Ret finger protein-like 4A-like protein 1 (RFPL4AL1) in Homo sapiens

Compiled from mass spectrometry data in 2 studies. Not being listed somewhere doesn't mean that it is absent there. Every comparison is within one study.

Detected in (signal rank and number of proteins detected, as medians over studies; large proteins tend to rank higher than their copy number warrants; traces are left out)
MDA-MB-231 cells: rank 4300 of 7700 (1 study)

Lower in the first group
Torin plus ATR inhibitor vs Torin alone — cultured human cells (FamB set) — 1.6× (n=4)
palbociclib (7 days) vs DMSO, in serum-containing medium — human MDA-MB-231 breast cancer cells — 1.9× (n=2)
palbociclib (7 days) vs DMSO, serum-free medium for the last 24 h — human MDA-MB-231 breast cancer cells — 1.7× (n=3)